Eef2kmt (Protein-lysine N-methyltransferase EEF2KMT) in Mus musculus [Q3UZW7]

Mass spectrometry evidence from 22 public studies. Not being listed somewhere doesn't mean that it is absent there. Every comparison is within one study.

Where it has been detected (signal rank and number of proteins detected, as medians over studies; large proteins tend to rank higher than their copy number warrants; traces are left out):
• immortalized macrophages: #2700 of 4900 (1 study)
• fetal liver HSPCs: #2600 of 3800 (1 study)
• BV-2 cells: #4500 of 8100 (1 study)
• pancreas: #4400 of 7900 (1 study)
• pluripotent stem cells: #4200 of 7000 (1 study)
• embryonic stem cells: #4400 of 7200 (5 studies, 2800 to 5100)
• embryonic fibroblasts: #5300 of 8800 (1 study)
• CD8+ T cells: #4900 of 7500 (2 studies, 4500 to 5300)
• colon: #4900 of 7500 (1 study)
• IMG microglial cells: #5500 of 8100 (1 study)

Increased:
• primary B cells from mouse lymph nodes | activated vs naive | 7.9-fold (n=3)
• CD19+ B cells sorted from lymph nodes of adult C57BL/6 mice | LPS and IL-4 (24 h) vs naive | 3.3-fold (n=3)
• B cells purified from lymph nodes of adult C57BL/6 mice | anti-IgM + anti-CD40 (40 h) vs naive | 1.9-fold (n=3)
• primary CD4+ T cells from mice transduced with an empty vector | CD3/CD28 activation for 48 h vs non-stimulated, empty vector | 1.7-fold (n=4)
• decellularized extracellular matrix of colon from mice | DSS colitis day 10 vs healthy | 1.9-fold (n=5)
• liver of mice | CDAHFD vs regular chow | 1.5-fold (n=6)

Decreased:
• B cells purified from lymph nodes of adult C57BL/6 mice | anti-CD40 (40 h) vs naive | 2.7-fold (n=3)
• mouse Hepa1-6 hepatoma cells | 6-AN/Cys@ZIF-8 (24 h) vs untreated | 1.9-fold (n=4)
• immortalized mouse macrophages (wild type) | LPS (6 h) vs untreated | 2.1-fold (n=3)
• immortalized mouse macrophages (wild type) | LPS (24 h) vs untreated | 1.8-fold (n=3)
• immortalized mouse macrophages with CRISPR MARCKS knockout | LPS (24 h) vs untreated, in MARCKS knockout cells | 1.7-fold (n=3)
• kidney of C57BL/6J mice | 4 weeks vs 1 week of age | 1.8-fold (n=10)
• sorted male germ cells from mouse testis | early diplotene vs late pachytene spermatocytes | 2.4-fold (n=3)